**Eva1b, Eva-1 homolog B, Rattus norvegicus**

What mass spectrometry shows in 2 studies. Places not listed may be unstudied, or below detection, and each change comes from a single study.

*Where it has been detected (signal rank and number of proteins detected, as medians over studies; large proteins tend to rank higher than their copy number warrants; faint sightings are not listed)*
- glomerulus: #1500 of 6200 (1 study)
- kidney tubules: #3300 of 5900 (1 study)

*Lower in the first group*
- 1 day of differentiation vs undifferentiated myoblasts — membrane-enriched fraction of rat L6 myoblast cell line differentiated into myotubes — 1.6x (n=3)
- 3 days of differentiation vs undifferentiated myoblasts — membrane-enriched fraction of rat L6 myoblast cell line differentiated into myotubes — 1.6x (n=3)
- 7-day myotubes vs undifferentiated myoblasts — membrane-enriched fraction of rat L6 myoblast cell line differentiated into myotubes — 2.4x (n=3)

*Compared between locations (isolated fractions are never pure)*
- tubules vs glomeruli, after ex vivo perifusion — Rattus norvegicus — 6.8x lower (n=3)